**ARHGAP6 Rho GTPase-activating protein 6, Homo sapiens**

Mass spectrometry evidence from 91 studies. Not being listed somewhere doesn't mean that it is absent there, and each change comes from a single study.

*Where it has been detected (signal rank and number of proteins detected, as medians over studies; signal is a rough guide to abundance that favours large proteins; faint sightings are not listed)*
- blood platelets [#320 of 2600 (4 studies, 220 to 540)]
- platelets [#400 of 3100 (7 studies, 170 to 1200)]
- peripheral blood mononuclear cells [#1500 of 6300 (3 studies, 1100 to 3300)]
- blood serum [#710 of 1300 (1 study)]
- iPSC-derived neural stem cells [#920 of 1500 (1 study)]
- iPSC-derived neural stem cells (Homo sapiens with Zika virus) [#1000 of 1500 (1 study)]
- sperm [#1800 of 4500 (4 studies, 1100 to 3500)]
- RD cells [#2100 of 5100 (1 study)]
- VCaP cells [#2300 of 6300 (2 studies, 1600 to 3100)]
- skeletal muscle myotubes [#1800 of 3300 (1 study)]
- SK-MEL-28 cells [#3400 of 11000 (1 study)]
- K562 cells [#2800 of 6500 (18 studies, middle half 2600 to 3200)]
- LNCaP AI cells [#2900 of 6700 (1 study)]
- spleen [#2100 of 3200 (1 study)]
- iPSC-derived macrophages [#3200 of 7200 (2 studies, 2300 to 4100)]
- myotubes [#2800 of 4800 (1 study)]
- HEL cells [#3100 of 5500 (1 study)]
- H460 cells [#3400 of 6500 (1 study)]
- LNCaP cells [#3400 of 6400 (4 studies, 2400 to 4200)]
- mesenchymal stem cells [#3400 of 6300 (1 study)]
- synovial membrane [#3900 of 7000 (1 study)]
- MM.1S cells [#3900 of 6900 (4 studies, 1700 to 5400)]
- 22Rv1 cells [#3900 of 7000 (2 studies, 3500 to 4300)]
- MEG-01 cells [#4000 of 7300 (2 studies, 3100 to 4900)]
- kidney [#3900 of 6400 (1 study)]
- LS180 cells [#5300 of 11000 (1 study)]
- NALM-6 cells [#4600 of 8100 (1 study)]
- KCNR cells [#4800 of 8700 (1 study)]
- exocrine pancreas parenchyma [#4100 of 5900 (1 study)]
- PSN1 cells [#5100 of 8900 (1 study)]
- renal proximal tubular epithelial cells (Homo sapiens with BK polyomavirus) [#4800 of 7500 (1 study)]
- renal proximal tubular epithelial cells [#5000 of 7500 (1 study)]
- kidney tubulointerstitium [#4800 of 6800 (1 study)]
- JJN-3 cells [#5400 of 8400 (1 study)]
- SH-SY5Y cells [#6100 of 9400 (1 study)]
- colorectal tumor [#6400 of 10000 (1 study)]
- 1321N1 cells [#6700 of 11000 (1 study)]

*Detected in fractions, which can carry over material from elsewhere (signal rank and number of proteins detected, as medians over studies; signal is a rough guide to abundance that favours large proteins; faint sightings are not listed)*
- seminal plasma, extracellular vesicles [#390 of 2200 (1 study)]

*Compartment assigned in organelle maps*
- cytosol [NCI-H727 cells]

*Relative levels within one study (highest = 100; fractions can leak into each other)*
- HCC1187 cells 100, BT-549 cells 26, HCC70 cells 14, HCC1937 cells 10, down to SK-BR-3 cells 7
- SUM185PE cells 100, BT-549 cells 10, MDA-MB-468 cells 8, HCC2157 cells 8, down to MDA-MB-231 cells 7
- Kasumi-9 cells 100, LC4-1 cells 63, P30-OHKUBO cells 55, NALM-6 cells 26, down to BE-13 cells 1
- K562 cells 100

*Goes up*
- human 22Rv1 prostate cancer cells vs human RWPE-1 benign prostate epithelial cells | 22Rv1 prostate cancer cells vs benign RWPE-1 cells, both in MEM | quantified only in 22Rv1 (n=3)
- NP-40-insoluble fraction of human IMR90 lung fibroblasts | replicative senescent vs proliferative | 1.9-fold (n=4)
- NP-40-insoluble fraction of human IMR90 lung fibroblasts | replicative senescent vs proliferative, both ATP-supplemented | 2-fold (n=4)
- human IMR90 lung fibroblasts | replicative senescence vs proliferative | 2-fold (n=4)
- human IMR90 lung fibroblasts | replicative senescence vs proliferative, both treated with 8 uM Bortezomib for 4 h | 2-fold (n=4)
- H9 human embryonic stem cells differentiating into induced neurons by NGN2 induction | day 1 vs day 0 of neuronal differentiation | 2.5-fold (n=2)
- H9 human embryonic stem cells differentiating into induced neurons by NGN2 induction | day 2 vs day 0 of neuronal differentiation | 4.2-fold (n=2)
- H9 human embryonic stem cells differentiating into induced neurons by NGN2 induction | day 4 vs day 0 of neuronal differentiation | 5.4-fold (n=2)
- H9 human embryonic stem cells differentiating into induced neurons by NGN2 induction | day 6 vs day 0 of neuronal differentiation | 5.4-fold (n=2); this study has 3 more such comparisons
- human K562 cells with SNORD127 gene inactivated | PMA vs untreated, in SNORD127-inactivated cells | 2-fold (n=3)
- human K562 cells with SNORD98 gene inactivated | PMA vs untreated, in SNORD98-inactivated cells | 2-fold (n=4)
- human K562 cells with SNORD91A gene inactivated | PMA vs untreated, in SNORD91A-inactivated cells | 1.8-fold (n=4)
- human K562 chronic myeloid leukemia cells and their imatinib-resistant derivative ImR | imatinib-resistant ImR vs parental K562, both drug-free | 1.3-fold (n=4)
- immortalized human KM155C25 skeletal muscle satellite cells | differentiation day 1 (24 h) vs proliferating myoblasts (day -1) | 1.6-fold (n=3)
- immortalized human KM155C25 skeletal muscle satellite cells | differentiation day 2 (48 h) vs proliferating myoblasts (day -1) | 1.9-fold (n=3)
- immortalized human KM155C25 skeletal muscle satellite cells | differentiation day 3 (72 h) vs proliferating myoblasts (day -1) | 2.4-fold (n=3)
- immortalized human KM155C25 skeletal muscle satellite cells | differentiation day 4 (96 h) vs proliferating myoblasts (day -1) | 2.4-fold (n=3)
- human LNCaP prostate cancer cells vs human RWPE-1 benign prostate epithelial cells | LNCaP prostate cancer cells vs benign RWPE-1 cells, both in MEM | quantified only in LNCaP (n=3)
- human LNCaP cells grown in charcoal-stripped serum medium | 10 nM R1881 vs ethanol vehicle | 1.5-fold (n=3)
- human MO3.13 oligodendroglial cell line | PMA vs untreated | 2-fold (n=3)
- human SU-DHL-6 diffuse large B cell lymphoma cells | DOT1L inhibitor plus EZH2 inhibitor vs DMSO | 1.6-fold (n=4)

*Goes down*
- adrenal gland tissue from children | adrenocortical tumour vs normal adrenal tissue | 1.9-fold (n=32)
- large extracellular vesicles isolated from blood plasma of healthy adults | 7 days storage vs immediate processing, citrate tube | quantified only in Citrate 0 d (n=3)
- surgically resected breast tissue from patients with triple-negative breast cancer | triple-negative breast tumor vs matched adjacent non-tumor tissue | 2.9-fold (n=9)
- lung tissue of non-small cell lung cancer patients | lung tumor vs normal tumor-adjacent tissue | 1.9-fold (n=25)
- human MEG-01 megakaryoblastic cells | wild-type FLI1 overexpression vs empty vector | 1.6-fold (n=4)
- human MM1.S multiple myeloma cells | dexamethasone vs solvent control | 1.5-fold (n=4)
- human MM.1S multiple myeloma cells | E14 (1 µM, 18 h) vs DMSO | 1.8-fold (n=4)
- primary human myotubes differentiated in culture from skeletal muscle myoblasts in serum-free medium | IGF1 supplementation vs none, day 3 of differentiation | 1.6-fold (n=4)
- primary human myotubes differentiated in culture from skeletal muscle myoblasts in serum-free medium | IGF1 supplementation vs none, day 7 of differentiation | 1.6-fold (n=4)
- laser-microdissected cells from formalin-fixed prostate tissue of a patient with signet ring cell carcinoma | signet ring carcinoma cells vs non-cancerous epithelial cells | 2.4-fold (n=3)
- in vitro differentiated human SGBS adipocytes | rosiglitazone vs DMSO (8 days) | 2.8-fold (n=3)

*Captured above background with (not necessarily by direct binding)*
- anti-AAK1 immunoprecipitates from human hTERT RPE1 cells | anti-AAK1 IP from wild-type vs AAK1 knockout cells | quantified only in wild-type IP (n=4)
- streptavidin pull-downs with biotinylated monobodies from human K562 cell lysate | AS25 monobody pull-down vs HA4 Y87A control monobody pull-down | 2.2-fold (n=3)
- streptavidin BioID pull-downs from human LX-2 hepatic stellate cells | BirA-YAP pull-down vs BirA empty | quantified only in BirA-YAP (n=3)

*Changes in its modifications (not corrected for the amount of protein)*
- S329 phosphorylation (O43182): washed blood platelets from healthy adult volunteers | CRP-XL (10 µg/ml, 5 min) vs resting | 2.7-fold lower (n=5)
- S330 phosphorylation (O43182): washed blood platelets from healthy adult volunteers | CRP-XL (10 µg/ml, 5 min) vs resting | 3-fold lower (n=5)
- S366 phosphorylation (O43182): washed blood platelets from healthy adult volunteers | CRP-XL (10 µg/ml, 5 min) vs resting | 2.5-fold higher (n=5)
- S366 phosphorylation (O43182): human cardiac myocytes (HCM) in culture | 10% serum (10 min) vs untreated | 6.6-fold higher (n=4)
- S384 phosphorylation (O43182): washed blood platelets from healthy adult volunteers | CRP-XL (10 µg/ml, 5 min) vs resting | 2.8-fold higher (n=5)
- S568 phosphorylation (O43182): washed blood platelets from healthy adult volunteers | CRP-XL (10 µg/ml, 5 min) vs resting | 1.6-fold higher (n=5)
- S637 phosphorylation (O43182): washed blood platelets from healthy adult volunteers | CRP-XL (10 µg/ml, 5 min) vs resting | 1.3-fold lower (n=5)
- S637 phosphorylation (O43182): human cardiac myocytes (HCM) in culture | 10% serum (10 min) vs untreated | 1.7-fold lower (n=4)
- S667 phosphorylation (O43182): washed blood platelets from healthy adult volunteers | CRP-XL (10 µg/ml, 5 min) vs resting | 1.5-fold lower (n=5)
- S667 and/or S673 phosphorylation (O43182): human RPE-1 retinal pigment epithelial cells | DYRK1A(WT)-SFB overexpression vs parental | 1.6-fold higher (n=4)
- S667 and/or S673 phosphorylation (O43182): human RPE-1 retinal pigment epithelial cells | kinase-dead DYRK1A(K188R)-SFB vs wild-type DYRK1A-SFB overexpression | 1.7-fold lower (n=4)
- S67 phosphorylation (O43182): human cardiac myocytes (HCM) in culture | 10% serum (10 min) vs untreated | 11-fold higher (n=4)
- S673 phosphorylation (O43182): human cardiac myocytes (HCM) in culture | 10% serum (10 min) vs untreated | 3.3-fold higher (n=4)
- S680 phosphorylation (O43182): washed blood platelets from healthy adult volunteers | CRP-XL (10 µg/ml, 5 min) vs resting | 2.5-fold higher (n=5)
- S754 phosphorylation (O43182): washed blood platelets from healthy adult volunteers | CRP-XL (10 µg/ml, 5 min) vs resting | 1.7-fold lower (n=5)
- S754 phosphorylation (O43182): human skin-derived mast cells cultured from skin | SCF (8 min) vs untreated | 1.9-fold lower (n=3)
- S754 phosphorylation (O43182): human skin-derived mast cells cultured from foreskin tissue | SCF (8 min) vs untreated | 1.9-fold lower (n=3)
- S772 phosphorylation (O43182): human skin-derived mast cells cultured from skin | SCF (8 min) vs untreated | 1.7-fold lower (n=3)
- S772 phosphorylation (O43182): human skin-derived mast cells cultured from skin | SCF (30 min) vs untreated | 1.9-fold lower (n=3)
- S772 phosphorylation (O43182): human skin-derived mast cells cultured from foreskin tissue | SCF (8 min) vs untreated | 1.7-fold lower (n=3)
- S772 phosphorylation (O43182): human skin-derived mast cells cultured from foreskin tissue | SCF (30 min) vs untreated | 1.9-fold lower (n=3)
- S777 phosphorylation (O43182): washed blood platelets from healthy adult volunteers | CRP-XL (10 µg/ml, 5 min) vs resting | 1.6-fold higher (n=5)
- S777 phosphorylation (O43182): human cardiac myocytes (HCM) in culture | 10% serum (10 min) vs untreated | 1.6-fold lower (n=4)
- S786 phosphorylation (O43182): washed blood platelets from healthy adult volunteers | CRP-XL (10 µg/ml, 5 min) vs resting | 1.5-fold lower (n=5)
- S820 phosphorylation (O43182): washed blood platelets from healthy adult volunteers | CRP-XL (10 µg/ml, 5 min) vs resting | 2.3-fold higher (n=5)
- S820 phosphorylation (O43182): human cardiac myocytes (HCM) in culture | 10% serum (10 min) vs untreated | 1.5-fold higher (n=4)
- S820 phosphorylation (O43182): human skin-derived mast cells cultured from skin | SCF (8 min) vs untreated | 2.2-fold higher (n=3)
- S820 phosphorylation (O43182): human skin-derived mast cells cultured from foreskin tissue | SCF (8 min) vs untreated | 2.2-fold higher (n=3)
- S931 phosphorylation (O43182): washed blood platelets from healthy adult volunteers | CRP-XL (10 µg/ml, 5 min) vs resting | 1.4-fold higher (n=5)
- S939 phosphorylation (O43182): human cardiac myocytes (HCM) in culture | 10% serum (10 min) vs untreated | 2.1-fold higher (n=4)
- S939 phosphorylation (O43182): human skin-derived mast cells cultured from skin | SCF (8 min) vs untreated | 6.3-fold higher (n=3)
- S939 phosphorylation (O43182): human skin-derived mast cells cultured from skin | SCF (30 min) vs untreated | 9.7-fold higher (n=3)
- S939 phosphorylation (O43182): human skin-derived mast cells cultured from foreskin tissue | SCF (8 min) vs untreated | 6.3-fold higher (n=3)
- S939 phosphorylation (O43182): human skin-derived mast cells cultured from foreskin tissue | SCF (30 min) vs untreated | 9.7-fold higher (n=3)
- T752 phosphorylation (O43182): washed blood platelets from healthy adult volunteers | CRP-XL (10 µg/ml, 5 min) vs resting | 2.4-fold lower (n=5)
- T821 phosphorylation (O43182): washed blood platelets from healthy adult volunteers | CRP-XL (10 µg/ml, 5 min) vs resting | 1.8-fold higher (n=5)
- T821 phosphorylation (O43182): human skin-derived mast cells cultured from skin | SCF (8 min) vs untreated | 2.3-fold higher (n=3)
- T821 phosphorylation (O43182): human skin-derived mast cells cultured from foreskin tissue | SCF (8 min) vs untreated | 2.3-fold higher (n=3)
- T842 phosphorylation (O43182): washed blood platelets from healthy adult volunteers | CRP-XL (10 µg/ml, 5 min) vs resting | 3.7-fold higher (n=5)